**PRSS23 (protease, serine, 23) in Equus caballus**

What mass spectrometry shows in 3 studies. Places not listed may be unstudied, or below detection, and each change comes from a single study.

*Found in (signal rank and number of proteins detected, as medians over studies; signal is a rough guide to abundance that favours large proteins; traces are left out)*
- right ventricle | no. 1300 of 4600 (1 study)
- left atrium | no. 1400 of 3800 (2 studies, 1200 to 1600)
- left ventricle | no. 1600 of 4500 (1 study)
- right atrium | no. 1700 of 3900 (2 studies, 1400 to 1900)
- articular cartilage | no. 1800 of 3000 (1 study)